Drosophila melanogaster PhLP3 (Phosducin-like protein 3)

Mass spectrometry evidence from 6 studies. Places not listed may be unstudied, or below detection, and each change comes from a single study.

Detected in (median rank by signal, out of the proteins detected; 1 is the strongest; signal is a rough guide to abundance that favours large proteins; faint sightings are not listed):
* testis: no. 940 of 5700 (1 study)
* preblastoderm embryo extract: no. 1100 of 2500 (1 study)
* embryo: no. 1100 of 1600 (1 study)
* S2R+ cells: no. 2100 of 4200 (1 study)
* prepupa: no. 4800 of 6900 (1 study)

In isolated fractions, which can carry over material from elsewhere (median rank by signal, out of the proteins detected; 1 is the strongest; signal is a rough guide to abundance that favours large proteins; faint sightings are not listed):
* L2-4 cells, final pellet: no. 540 of 3300 (1 study)